ADP,ATP carrier protein 1, mitochondrial (AAC1), Arabidopsis thaliana

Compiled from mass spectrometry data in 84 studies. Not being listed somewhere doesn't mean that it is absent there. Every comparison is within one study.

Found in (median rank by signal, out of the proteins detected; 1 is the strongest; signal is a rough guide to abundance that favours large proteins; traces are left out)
* root | #14 of 5700 (6 studies, 6 to 49)
* seedling (Arabidopsis thaliana with Actinacidiphila bryophytorum) | #30 of 2400 (1 study)
* seedling (Arabidopsis thaliana with Actinacidiphila cocklensis) | #38 of 2400 (1 study)
* whole plant | #55 of 4600 (5 studies, 39 to 630)
* cultured cells | #51 of 3500 (3 studies, 11 to 210)
* shoot | #84 of 4400 (5 studies, 32 to 110)
* seedling | #80 of 3800 (19 studies, middle half 51 to 150)
* embryo | #64 of 1900 (1 study)
* leaf trichomes | #56 of 940 (1 study)
* cell suspension culture | #130 of 4800 (1 study)
* leaf epidermis (Arabidopsis thaliana with Fusarium graminearum) | #120 of 3600 (1 study)
* leaf | #110 of 2500 (15 studies, middle half 76 to 160)
* rosette | #110 of 2500 (5 studies, 63 to 1100)
* leaf epidermis | #140 of 3700 (1 study)
* dry seed | #150 of 2800 (1 study)
* seed | #170 of 1400 (3 studies, 140 to 460)
* mature pollen | #370 of 3700 (1 study)

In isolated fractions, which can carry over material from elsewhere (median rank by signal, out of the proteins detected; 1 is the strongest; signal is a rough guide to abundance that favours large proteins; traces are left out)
* root, plasma membrane | #8 of 4800 (1 study)
* pollen, mitochondria | #4 of 880 (1 study)
* inflorescence, nuclei-enriched extract | #25 of 3200 (1 study)
* leaf nuclei, nuclear extract | #18 of 1600 (1 study)
* leaf, Golgi apparatus | #18 of 730 (1 study)
* leaf, membranes | #50 of 2600 (1 study)
* hypocotyl, membranes | #45 of 910 (1 study)
* shoot, thylakoids | #130 of 2600 (1 study)
* leaf, thylakoid membranes | #89 of 1100 (3 studies, 67 to 100)
* leaf, chloroplasts | #100 of 1400 (1 study)
* seed, polysomes | #220 of 5300 (1 study)
* leaf, thylakoid BN-PAGE band 1 | #140 of 460 (1 study)
* leaf, cell wall | #370 of 2300 (1 study)
* seed, monosomes | #620 of 6300 (1 study)
* cell suspension culture, soluble fraction | #1100 of 6000 (1 study)

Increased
* leaves of hydroponically grown Arabidopsis thaliana Col-0 wild-type plants; cold (5 °C, 7 days) at low light vs 20 °C at standard light, both with dexamethasone: 3.5×
* leaves of hydroponically grown Arabidopsis thaliana plants carrying dexamethasone-inducible HvCKX2 (DEX:CKX); cold (5 °C, 7 days) at low light vs 20 °C at standard light, both with dexamethasone: 3.8×
* roots of Arabidopsis thaliana seedlings; G. diazotrophicus PAL5 volatiles (21 days) vs no volatiles: 3.6× (n=3)
* seeds of Arabidopsis thaliana Col-0; 48 h vs 26 h after imbibition: 1.7× (n=3)
* seeds of Arabidopsis thaliana accession Col-0; imbibed (48 h) vs after-ripened seeds, monosomal fraction: 4× (n=3)
* seeds of Arabidopsis thaliana accession Cvi-0; imbibed (48 h) vs after-ripened seeds, monosomal fraction: 2.5× (n=3)

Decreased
* seeds of Arabidopsis thaliana Col-0; 72 h vs 48 h after imbibition: 3.2× (n=3)
* Arabidopsis thaliana plants; nitrogen starvation vs control with nitrogen, in atg7 knockout: 1.6× (n=4)

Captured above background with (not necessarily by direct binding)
* anti-GFP pull-downs from nuclei-enriched leaf fractions of Arabidopsis thaliana plants infiltrated with Pseudomonas syringae pv. tomato DC3000 avrRps4; EDS1-YFP pull-down vs TRB1-GFP pull-down: 2.5× (n=4)
* affinity purifications from Arabidopsis thaliana seedlings; RPT4a pull-down vs untagged Col-0 control, both without ATP: 2.8× (n=3)
* anti-GFP pull-downs from 4-day-old Arabidopsis thaliana seedlings; TPLATE-SWM-GFP pull-down vs Col-0 control: 2.8× (n=3)
* anti-GFP pull-downs from three-week-old Arabidopsis thaliana plants; SWP73B-YFP pull-down vs YFP-only control: 2.4× (n=6)
* anti-GFP pull-downs from 5-day-old Arabidopsis thaliana seedlings; TML-GFP pull-down vs Col-0 control pull-down: 2.6× (n=3)
* anti-GFP pull-downs from 3-week-old Arabidopsis thaliana plants; AtMC3-GFP pull-down vs wild-type (no GFP) pull-down, both well-watered: 2.2× (n=4)